## LRSAM1 – Leucine rich repeat and sterile alpha motif containing 1, Macaca fascicularis [A0A7N9CIP8]

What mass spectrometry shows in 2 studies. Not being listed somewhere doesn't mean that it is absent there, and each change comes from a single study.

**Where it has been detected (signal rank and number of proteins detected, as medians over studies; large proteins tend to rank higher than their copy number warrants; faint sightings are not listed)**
spinal cord; #1800 of 5200 (1 study)
cerebral cortex; #2200 of 5300 (1 study)

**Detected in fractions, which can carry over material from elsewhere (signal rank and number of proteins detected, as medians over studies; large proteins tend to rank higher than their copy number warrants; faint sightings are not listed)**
cerebral cortex, synaptosomes; #2400 of 7900 (1 study)